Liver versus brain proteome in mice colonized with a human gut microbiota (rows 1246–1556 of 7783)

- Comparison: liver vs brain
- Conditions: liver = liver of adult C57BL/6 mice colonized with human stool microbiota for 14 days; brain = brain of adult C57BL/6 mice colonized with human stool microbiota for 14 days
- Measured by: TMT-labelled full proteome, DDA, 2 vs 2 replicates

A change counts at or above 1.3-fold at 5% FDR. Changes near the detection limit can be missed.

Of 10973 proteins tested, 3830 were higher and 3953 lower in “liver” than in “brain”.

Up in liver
gene,protein,factor,same_direction_in
Vsig4,V-set and immunoglobulin domain-containing 4,4-fold,2/2
Efhc2,EF-hand domain-containing family member C2,4-fold,2/2
Irgm1,Immunity-related GTPase family M protein 1,4-fold,2/2
Prr15,Proline-rich protein 15,4-fold,2/2
Cyp2j5,Cytochrome P450 2J5,4-fold,2/2
Alkbh8,tRNA (carboxymethyluridine(34)-5-O)-methyltransferase ALKBH8,4-fold,2/2
Cfap20dc,Protein CFAP20DC,4-fold,2/2
Fga,Fibrinogen alpha chain,4-fold,2/2
Mcm10,Protein MCM10 homolog,4-fold,2/2
Apoc4,Apolipoprotein C-IV,4-fold,2/2
Larp1b,La ribonucleoprotein 1B,4-fold,2/2
Tpmt,Thiopurine S-methyltransferase,4-fold,2/2
Taf3,Transcription initiation factor TFIID subunit 3,3.9-fold,2/2
Adh5,Alcohol dehydrogenase class-3,3.9-fold,2/2
Alb,Albumin,3.9-fold,2/2
Hspa5,Endoplasmic reticulum chaperone BiP,3.9-fold,2/2
Adipor2,Adiponectin receptor protein 2,3.9-fold,2/2
Apcs,Serum amyloid P-component,3.9-fold,2/2
Creld2,Protein disulfide isomerase Creld2,3.9-fold,2/2
Sec61b,Protein transport protein Sec61 subunit beta,3.9-fold,2/2
Blvrb,Flavin reductase (NADPH),3.9-fold,2/2
P01637,Ig kappa chain V-V region T1,3.9-fold,2/2
Lonp2,"Lon protease homolog 2, peroxisomal",3.9-fold,2/2
Lrat,Lecithin retinol acyltransferase,3.9-fold,2/2
Mov10,Putative helicase MOV-10,3.9-fold,2/2
Ddost,Dolichyl-diphosphooligosaccharide--protein glycosyltransferase 48 kDa subunit,3.9-fold,2/2
Cyb5a,Cytochrome b5,3.9-fold,2/2
F7,Coagulation factor VII,3.9-fold,2/2
Thnsl2,Threonine synthase-like 2,3.9-fold,2/2
Insrr,Insulin receptor-related protein,3.9-fold,2/2
Gbp1,Guanylate-binding protein 1,3.9-fold,2/2
Itih1,Inter-alpha-trypsin inhibitor heavy chain H1,3.9-fold,2/2
Aldh6a1,"Methylmalonate-semialdehyde/malonate-semialdehyde dehydrogenase [acylating], mitochondrial",3.9-fold,2/2
Pc,"Pyruvate carboxylase, mitochondrial",3.9-fold,2/2
Hpx,Hemopexin,3.9-fold,2/2
Mmut,"Methylmalonyl-CoA mutase, mitochondrial",3.9-fold,2/2
Mtus1,Microtubule-associated tumor suppressor 1 homolog,3.9-fold,2/2
Akirin2,Akirin-2,3.9-fold,2/2
Lsr,Lipolysis-stimulated lipoprotein receptor,3.9-fold,2/2
Acadm,"Medium-chain specific acyl-CoA dehydrogenase, mitochondrial",3.9-fold,2/2
Dap,Death-associated protein 1,3.9-fold,2/2
Fetub,Fetuin-B,3.9-fold,2/2
C4b,Complement C4-B,3.9-fold,2/2
Dbt,"Lipoamide acyltransferase component of branched-chain alpha-keto acid dehydrogenase complex, mitochondrial",3.9-fold,2/2
Elovl5,Very long chain fatty acid elongase 5,3.9-fold,2/2
Ahsg,Alpha-2-HS-glycoprotein,3.9-fold,2/2
Ormdl1,ORM1-like protein 1,3.9-fold,2/2
Rdh16,Retinol dehydrogenase 16,3.8-fold,2/2
Irf6,Interferon regulatory factor 6,3.8-fold,2/2
Atg4a,Cysteine protease ATG4A,3.8-fold,2/2
Retsat,"All-trans-retinol 13,14-reductase",3.8-fold,2/2
Scly,Selenocysteine lyase,3.8-fold,2/2
Cpt1a,"Carnitine O-palmitoyltransferase 1, liver isoform",3.8-fold,2/2
Fcgrt,IgG receptor FcRn large subunit p51,3.8-fold,2/2
Fasn,Fatty acid synthase,3.8-fold,2/2
Igkv1-135,Immunoglobulin kappa variable 1-135,3.8-fold,2/2
Cyp2u1,Cytochrome P450 2U1,3.8-fold,2/2
Lamb3,Laminin subunit beta-3,3.8-fold,2/2
Apoa1,Apolipoprotein A-I,3.8-fold,2/2
Cep192,Centrosomal protein 192,3.8-fold,2/2
Sdhc,"Succinate dehydrogenase cytochrome b560 subunit, mitochondrial",3.8-fold,2/2
Hsp90b1,Endoplasmin,3.8-fold,2/2
Hmgxb3,HMG box domain-containing 3,3.8-fold,2/2
F10,Coagulation factor X,3.8-fold,2/2
Ssr4,Translocon-associated protein subunit delta,3.8-fold,2/2
Parp9,Protein mono-ADP-ribosyltransferase PARP9,3.8-fold,2/2
Itih4,"Inter alpha-trypsin inhibitor, heavy chain 4",3.8-fold,2/2
C8a,Complement component C8 alpha chain,3.8-fold,2/2
Magt1,Dolichyl-diphosphooligosaccharide--protein glycosyltransferase subunit MAGT1,3.8-fold,2/2
Anxa4,Annexin A4,3.8-fold,2/2
Galt,Galactose-1-phosphate uridylyltransferase,3.8-fold,2/2
Sec63,Translocation protein SEC63 homolog,3.8-fold,2/2
Acss3,"Acyl-CoA synthetase short-chain family member 3, mitochondrial",3.8-fold,2/2
Fgb,Fibrinogen beta chain,3.7-fold,2/2
Itih2,Inter-alpha-trypsin inhibitor heavy chain H2,3.7-fold,2/2
Lcat,Phosphatidylcholine-sterol acyltransferase,3.7-fold,2/2
Xylb,Xylulose kinase,3.7-fold,2/2
Snd1,Staphylococcal nuclease domain-containing protein 1,3.7-fold,2/2
Derl2,Derlin-2,3.7-fold,2/2
Gldc,"Glycine dehydrogenase (decarboxylating), mitochondrial",3.7-fold,2/2
Q91Z58,Uncharacterized protein C6orf132 homolog,3.7-fold,2/2
H2-T23,"H-2 class I histocompatibility antigen, D-37 alpha chain",3.7-fold,2/2
Hadhb,"Trifunctional enzyme subunit beta, mitochondrial",3.7-fold,2/2
Clpx,"ATP-dependent clpX-like chaperone, mitochondrial",3.7-fold,2/2
Rpn2,Dolichyl-diphosphooligosaccharide--protein glycosyltransferase subunit 2,3.7-fold,2/2
Spcs3,Signal peptidase complex subunit 3,3.7-fold,2/2
Sec24a,Protein transport protein Sec24A,3.7-fold,2/2
Sdc1,Syndecan-1,3.7-fold,2/2
Klb,Beta-klotho,3.7-fold,2/2
Zc3hav1,Zinc finger CCCH-type antiviral protein 1,3.7-fold,2/2
Rpl9,Large ribosomal subunit protein uL6,3.7-fold,2/2
Tapbp,Tapasin,3.7-fold,2/2
Prodh,"Proline dehydrogenase 1, mitochondrial",3.7-fold,2/2
Dxo,Decapping and exoribonuclease protein,3.7-fold,2/2
Clrn3,Clarin-3,3.7-fold,2/2
Ddi2,Protein DDI1 homolog 2,3.7-fold,2/2
Cdk6,Cyclin-dependent kinase 6,3.7-fold,2/2
Casp8,Caspase-8,3.7-fold,2/2
Agl,Glycogen debranching enzyme,3.7-fold,2/2
Cybb,NADPH oxidase 2,3.7-fold,2/2
Fas,Tumor necrosis factor receptor superfamily member 6,3.7-fold,2/2
Ube2l6,Ubiquitin/ISG15-conjugating enzyme E2 L6,3.7-fold,2/2
Slc67a1,Solute carrier family 22 member 18,3.7-fold,2/2
Ppa1,Inorganic pyrophosphatase,3.7-fold,2/2
Coasy,Bifunctional coenzyme A synthase,3.7-fold,2/2
Psmb10,Proteasome subunit beta type-10,3.7-fold,2/2
Prdx4,Peroxiredoxin-4,3.7-fold,2/2
Cyp2b9,Cytochrome P450 2B9,3.6-fold,2/2
Prkaa1,5'-AMP-activated protein kinase catalytic subunit alpha-1,3.6-fold,2/2
Casp7,Caspase-7,3.6-fold,2/2
Ifi204,Interferon-activable protein 204,3.6-fold,2/2
Nipsnap3b,Protein NipSnap homolog 3B,3.6-fold,2/2
Nmi,N-myc-interactor,3.6-fold,2/2
Csad,Cysteine sulfinic acid decarboxylase,3.6-fold,2/2
Taf12,Transcription initiation factor TFIID subunit 12,3.6-fold,2/2
Lyve1,Lymphatic vessel endothelial hyaluronic acid receptor 1,3.6-fold,2/2
Gba1,Lysosomal acid glucosylceramidase,3.6-fold,2/2
Trabd,TraB domain-containing protein,3.6-fold,2/2
Gm11639,Predicted gene 11639,3.6-fold,2/2
Lcp1,Plastin-2,3.6-fold,2/2
Camp,Cathelicidin antimicrobial peptide,3.6-fold,2/2
Akna,Microtubule organization protein AKNA,3.6-fold,2/2
Taf7,Transcription initiation factor TFIID subunit 7,3.6-fold,2/2
Col14a1,Collagen alpha-1(XIV) chain,3.6-fold,2/2
Cfd,Complement factor D,3.6-fold,2/2
Eci2,Enoyl-CoA delta isomerase 2,3.6-fold,2/2
C1rl,Complement C1r subcomponent-like protein,3.6-fold,2/2
Mvp,Major vault protein,3.6-fold,2/2
Keg1,Glycine N-acyltransferase-like protein Keg1,3.6-fold,2/2
Itga5,Integrin alpha-5,3.6-fold,2/2
Saysd1,SAYSvFN domain-containing protein 1,3.6-fold,2/2
Glyctk,Glycerate kinase,3.6-fold,2/2
Me1,NADP-dependent malic enzyme,3.6-fold,2/2
Rdh11,Retinol dehydrogenase 11,3.5-fold,2/2
Tmed11,Transmembrane emp24 domain-containing protein 11,3.5-fold,2/2
Zbtb7b,Zinc finger and BTB domain-containing protein 7B,3.5-fold,2/2
Alas2,"5-aminolevulinate synthase, erythroid-specific, mitochondrial",3.5-fold,2/2
Rpl27a,Large ribosomal subunit protein uL15,3.5-fold,2/2
Ttc32,Tetratricopeptide repeat protein 32,3.5-fold,2/2
Cfhr1,Complement factor H-related 1,3.5-fold,2/2
Sgk2,Serine/threonine-protein kinase Sgk2,3.5-fold,2/2
Bckdha,"2-oxoisovalerate dehydrogenase subunit alpha, mitochondrial",3.5-fold,2/2
Mst1,Hepatocyte growth factor-like protein,3.5-fold,2/2
Elovl1,Very long chain fatty acid elongase 1,3.5-fold,2/2
Rpl34,Large ribosomal subunit protein eL34,3.5-fold,2/2
Apof,Apolipoprotein F,3.5-fold,2/2
Pxdc1,PX domain-containing protein 1,3.5-fold,2/2
Tcirg1,V-type proton ATPase subunit a,3.5-fold,2/2
Esrp2,Epithelial splicing regulatory protein 2,3.5-fold,2/2
Sec61a1,Protein transport protein Sec61 subunit alpha isoform 1,3.5-fold,2/2
Pex7,Peroxisomal targeting signal 2 receptor,3.5-fold,2/2
Fads1,Acyl-CoA (8-3)-desaturase,3.5-fold,2/2
Endog,"Endonuclease G, mitochondrial",3.5-fold,2/2
Q8WUR0,Protein C19orf12 homolog,3.5-fold,2/2
Fcgr2,Low affinity immunoglobulin gamma Fc region receptor II,3.5-fold,2/2
Helz2,3'-5' exoribonuclease HELZ2,3.5-fold,2/2

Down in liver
gene,name,factor,same_direction_in
Lmbr1,Limb region 1 protein,4.5-fold,2/2
Sidt1,SID1 transmembrane family member 1,4.5-fold,2/2
Slc2a13,Proton myo-inositol cotransporter,4.5-fold,2/2
Slc5a7,High affinity choline transporter 1,4.5-fold,2/2
Frmpd1,FERM and PDZ domain-containing protein 1,4.5-fold,2/2
Gpr37,Prosaposin receptor GPR37,4.5-fold,2/2
Clip2,CAP-Gly domain-containing linker protein 2,4.5-fold,2/2
Cacna2d1,Voltage-dependent calcium channel subunit alpha-2/delta-1,4.5-fold,2/2
Sccpdh,Saccharopine dehydrogenase-like oxidoreductase,4.5-fold,2/2
Itpka,Inositol-trisphosphate 3-kinase A,4.5-fold,2/2
Padi2,Protein-arginine deiminase type-2,4.5-fold,2/2
Scai,Protein SCAI,4.5-fold,2/2
Pik3ip1,Phosphoinositide-3-kinase-interacting protein 1,4.5-fold,2/2
Nrxn1,Neurexin-1,4.5-fold,2/2
Phyhipl,Phytanoyl-CoA hydroxylase-interacting protein-like,4.5-fold,2/2
Cables1,CDK5 and ABL1 enzyme substrate 1,4.5-fold,2/2
Cd47,Leukocyte surface antigen CD47,4.5-fold,2/2
St8sia3,"Alpha-N-acetylneuraminate alpha-2,8-sialyltransferase ST8SIA3",4.5-fold,2/2
Ca11,Carbonic anhydrase-related protein 11,4.5-fold,2/2
Stxbp5l,Syntaxin-binding protein 5-like,4.5-fold,2/2
Syn3,Synapsin-3,4.5-fold,2/2
Cd81,CD81 antigen,4.5-fold,2/2
Arhgef33,Rho guanine nucleotide exchange factor 33,4.5-fold,2/2
Sms,Spermine synthase,4.5-fold,2/2
Mlip,Muscular LMNA-interacting protein,4.4-fold,2/2
Slc12a2,Solute carrier family 12 member 2,4.4-fold,2/2
Olig2,Oligodendrocyte transcription factor 2,4.4-fold,2/2
Ralyl,RNA-binding Raly-like protein,4.4-fold,2/2
Frmd5,FERM domain-containing protein 5,4.4-fold,2/2
Pcdhac2,Protocadherin alpha C2,4.4-fold,2/2
Ppp3cc,Serine/threonine-protein phosphatase 2B catalytic subunit gamma isoform,4.4-fold,2/2
Cnr1,Cannabinoid receptor 1,4.4-fold,2/2
Rap2a,Ras-related protein Rap-2a,4.4-fold,2/2
Fsd1l,FSD1-like protein,4.4-fold,2/2
Plxna4,Plexin-A4,4.4-fold,2/2
Cit,Citron Rho-interacting kinase,4.4-fold,2/2
Scn1a,Sodium channel protein type 1 subunit alpha,4.4-fold,2/2
Mark1,Serine/threonine-protein kinase MARK1,4.4-fold,2/2
Napepld,N-acyl-phosphatidylethanolamine-hydrolyzing phospholipase D,4.4-fold,2/2
Gstm5,Glutathione S-transferase Mu 5,4.4-fold,2/2
Rap1gap,Rap1 GTPase-activating protein 1,4.4-fold,2/2
Plcl2,Inactive phospholipase C-like protein 2,4.4-fold,2/2
Ap2a1,AP-2 complex subunit alpha-1,4.4-fold,2/2
Kiaa1549,UPF0606 protein KIAA1549,4.4-fold,2/2
Crybb1,Beta-crystallin B1,4.4-fold,2/2
Coro1a,Coronin-1A,4.4-fold,2/2
Kifc2,Kinesin-like protein KIFC2,4.4-fold,2/2
Psd3,PH and SEC7 domain-containing protein 3,4.4-fold,2/2
Scg3,Secretogranin-3,4.4-fold,2/2
Pacs1,Phosphofurin acidic cluster sorting protein 1,4.4-fold,2/2
Hcn4,Potassium/sodium hyperpolarization-activated cyclic nucleotide-gated channel 4,4.4-fold,2/2
Vwa1,von Willebrand factor A domain-containing protein 1,4.3-fold,2/2
Fkbp1a,Peptidyl-prolyl cis-trans isomerase FKBP1A,4.3-fold,2/2
Rtn4r,Reticulon-4 receptor,4.3-fold,2/2
Ahi1,Jouberin,4.3-fold,2/2
Tmem132b,Transmembrane protein 132B,4.3-fold,2/2
Ccdc85b,Coiled-coil domain-containing protein 85B,4.3-fold,2/2
Plcl1,Inactive phospholipase C-like protein 1,4.3-fold,2/2
Itpr1,"Inositol 1,4,5-trisphosphate-gated calcium channel ITPR1",4.3-fold,2/2
Kif5a,Kinesin heavy chain isoform 5A,4.3-fold,2/2
Adgrb1,Adhesion G protein-coupled receptor B1,4.3-fold,2/2
Ppp1r9a,"Protein phosphatase 1, regulatory subunit 9A",4.3-fold,2/2
Adam23,Disintegrin and metalloproteinase domain-containing protein 23,4.3-fold,2/2
Madd,MAP kinase-activating death domain protein,4.3-fold,2/2
Kazn,Kazrin,4.3-fold,2/2
Kctd16,BTB/POZ domain-containing protein KCTD16,4.3-fold,2/2
Crabp2,Cellular retinoic acid-binding protein 2,4.3-fold,2/2
Ppp3cb,Serine/threonine-protein phosphatase 2B catalytic subunit beta isoform,4.3-fold,2/2
Syt5,Synaptotagmin-5,4.3-fold,2/2
Prr36,Proline-rich 36,4.3-fold,2/2
Chrnb2,Neuronal acetylcholine receptor subunit beta-2,4.3-fold,2/2
RO60,RNA-binding protein Ro60,4.3-fold,2/2
Caskin1,Caskin-1,4.3-fold,2/2
Olfm3,Noelin-3,4.3-fold,2/2
Ttyh1,Protein tweety homolog 1,4.3-fold,2/2
Cnksr2,Connector enhancer of kinase suppressor of ras 2,4.3-fold,2/2
Slc18a3,Vesicular acetylcholine transporter,4.3-fold,2/2
Cd200,OX-2 membrane glycoprotein,4.3-fold,2/2
Rnf150,RING finger protein 150,4.3-fold,2/2
Cpne6,Copine-6,4.3-fold,2/2
Tspyl4,Testis-specific Y-encoded-like protein 4,4.3-fold,2/2
Cyria,CYFIP-related Rac1 interactor A,4.3-fold,2/2
Mapk8ip1,C-Jun-amino-terminal kinase-interacting protein 1,4.3-fold,2/2
Erc2,ERC protein 2,4.3-fold,2/2
Hapln2,Hyaluronan and proteoglycan link protein 2,4.2-fold,2/2
Clasp2,CLIP-associating protein 2,4.2-fold,2/2
Septin4,Septin-4,4.2-fold,2/2
Ap3s2,AP-3 complex subunit sigma-2,4.2-fold,2/2
Get1,Guided entry of tail-anchored proteins factor 1,4.2-fold,2/2
Arhgef9,Rho guanine nucleotide exchange factor 9,4.2-fold,2/2
Mfsd6,Major facilitator superfamily domain-containing protein 6,4.2-fold,2/2
Tmem179,Transmembrane protein 179,4.2-fold,2/2
Tspan3,Tetraspanin-3,4.2-fold,2/2
Omg,Oligodendrocyte-myelin glycoprotein,4.2-fold,2/2
Gprc5b,G-protein coupled receptor family C group 5 member B,4.2-fold,2/2
Ptdss2,Phosphatidylserine synthase 2,4.2-fold,2/2
Acan,Aggrecan core protein,4.2-fold,2/2
Bend6,BEN domain-containing protein 6,4.2-fold,2/2
Kif2a,Kinesin-like protein KIF2A,4.2-fold,2/2
H1f10,"H1 histone family, member X",4.2-fold,2/2
Nptxr,Neuronal pentraxin receptor,4.2-fold,2/2
Kcnip4,Kv channel-interacting protein 4,4.2-fold,2/2
Ensa,Alpha-endosulfine,4.2-fold,2/2
Coro2b,Coronin-2B,4.2-fold,2/2
Actr3b,Actin-related protein 3B,4.2-fold,2/2
Stum,Protein stum homolog,4.2-fold,2/2
Mlf2,Myeloid leukemia factor 2,4.2-fold,2/2
Tprg1l,Tumor protein p63-regulated gene 1-like protein,4.2-fold,2/2
Erbb4,Receptor tyrosine-protein kinase erbB-4,4.1-fold,2/2
Miga1,Mitoguardin 1,4.1-fold,2/2
Clvs1,Clavesin-1,4.1-fold,2/2
Ppp1r3f,Protein phosphatase 1 regulatory subunit 3F,4.1-fold,2/2
Camk1g,Calcium/calmodulin-dependent protein kinase type 1G,4.1-fold,2/2
Ark2n,Protein ARK2N,4.1-fold,2/2
Grid2,"Glutamate receptor ionotropic, delta-2",4.1-fold,2/2
Arhgap26,Rho GTPase-activating protein 26,4.1-fold,2/2
Olfm2,Noelin-2,4.1-fold,2/2
Map7d2,MAP7 domain-containing protein 2,4.1-fold,2/2
Ywhaq,14-3-3 protein theta,4.1-fold,2/2
Cacna1a,Voltage-dependent P/Q-type calcium channel subunit alpha-1A,4.1-fold,2/2
Nrxn3,Neurexin-3,4.1-fold,2/2
Rab11fip2,Rab11 family-interacting protein 2,4.1-fold,2/2
Atl1,Atlastin-1,4.1-fold,2/2
Rgs9,Regulator of G-protein signaling 9,4.1-fold,2/2
Rac3,Ras-related C3 botulinum toxin substrate 3,4.1-fold,2/2
Shank1,SH3 and multiple ankyrin repeat domains protein 1,4.1-fold,2/2
Cacnb1,Voltage-dependent L-type calcium channel subunit beta-1,4.1-fold,2/2
Camkk2,Calcium/calmodulin-dependent protein kinase kinase 2,4.1-fold,2/2
Rlbp1,Retinaldehyde-binding protein 1,4.1-fold,2/2
Fbxo41,F-box only protein 41,4.1-fold,2/2
Slitrk4,SLIT and NTRK-like protein 4,4.1-fold,2/2
Spag1,Sperm-associated antigen 1,4.1-fold,2/2
Tmem38a,Trimeric intracellular cation channel type A,4.1-fold,2/2
Srgap3,SLIT-ROBO Rho GTPase-activating protein 3,4.1-fold,2/2
Grin2a,"Glutamate receptor ionotropic, NMDA 2A",4.1-fold,2/2
Baiap2,BAR/IMD domain-containing adapter protein 2,4.1-fold,2/2
Entpd3,Ectonucleoside triphosphate diphosphohydrolase 3,4.1-fold,2/2
Rftn2,Raftlin-2,4.1-fold,2/2
Ttc7b,Tetratricopeptide repeat protein 7B,4.1-fold,2/2
Slc8a1,Sodium/calcium exchanger 1,4.1-fold,2/2
Arxes1,Adipocyte-related X-chromosome expressed sequence 1,4.1-fold,2/2
Sgtb,Small glutamine-rich tetratricopeptide repeat-containing protein beta,4.1-fold,2/2
Nacad,NAC-alpha domain-containing protein 1,4.1-fold,2/2
Xaf1,XIAP-associated factor 1,4.1-fold,2/2
Ahcyl1,S-adenosylhomocysteine hydrolase-like protein 1,4.1-fold,2/2
Ttll1,Polyglutamylase complex subunit TTLL1,4.1-fold,2/2
Pcmt1,Protein-L-isoaspartate(D-aspartate) O-methyltransferase,4.1-fold,2/2
Iqsec2,IQ motif and SEC7 domain-containing protein 2,4.1-fold,2/2
Trpm3,"Transient receptor potential cation channel, subfamily M, member 3",4.1-fold,2/2
Adcy2,Adenylate cyclase type 2,4.1-fold,2/2
Brk1,Protein BRICK1,4.1-fold,2/2
Arfgef3,Brefeldin A-inhibited guanine nucleotide-exchange protein 3,4-fold,2/2
Aifm3,Apoptosis-inducing factor 3,4-fold,2/2
Slc7a8,Large neutral amino acids transporter small subunit 2,4-fold,2/2
Inpp5a,Inositol polyphosphate-5-phosphatase A,4-fold,2/2